**Homo sapiens PRSS33 (Serine protease 33) [Q8NF86]**

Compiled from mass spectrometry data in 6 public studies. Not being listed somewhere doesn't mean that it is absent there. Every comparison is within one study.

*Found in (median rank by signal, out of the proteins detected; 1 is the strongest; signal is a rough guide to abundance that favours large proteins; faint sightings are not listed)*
  retinal pigment epithelium	rank 2600 of 7100 (1 study)
  iPSC-derived retinal pigment epithelium	rank 4600 of 7600 (1 study)

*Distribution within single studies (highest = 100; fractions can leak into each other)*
  HCC1569 cells 100, HCC70 cells 19, SK-BR-3 cells 19, HCC1954 cells 19, down to HCC1187 cells 14
  HCC2157 cells 100, HCC1599 cells 17, MDA-MB-453 cells 15, HCC1937 cells 15, down to BT-549 cells 13

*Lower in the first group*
  riboflavin-deficient vs 1 µM riboflavin medium, 144 h [human A375 melanoma cells]: 3.3x (n=5)
  alpha variant SARS-CoV-2 (3 days) vs not infected [human Calu-3 lung adenocarcinoma cells]: 1.7x (n=3)
  ancestral SARS-CoV-2 (7 days) vs UV-inactivated ancestral virus [human Calu-3 lung adenocarcinoma cells]: 1.3x (n=3)
  alpha variant SARS-CoV-2 (7 days) vs not infected [human Calu-3 lung adenocarcinoma cells]: 1.7x (n=3)
  12 h after enzymatic dissociation vs undissociated monolayer [human induced pluripotent stem cell-derived retinal pigment epithelium monolayers]: 1.7x (n=3)
  48 h after enzymatic dissociation vs undissociated monolayer [human induced pluripotent stem cell-derived retinal pigment epithelium monolayers]: 2.4x (n=3)